**Oryza sativa EXPB4 – Expansin-B4**

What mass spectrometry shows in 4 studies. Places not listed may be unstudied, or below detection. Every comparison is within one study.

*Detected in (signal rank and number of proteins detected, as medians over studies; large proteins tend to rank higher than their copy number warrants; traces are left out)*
  shoot [#1800 of 4300 (1 study)]
  leaf [#2500 of 7500 (3 studies, 600 to 2800)]
  seed [#2500 of 6000 (1 study)]
  shoot (Oryza sativa with Rhizoctonia solani) [#2200 of 4300 (1 study)]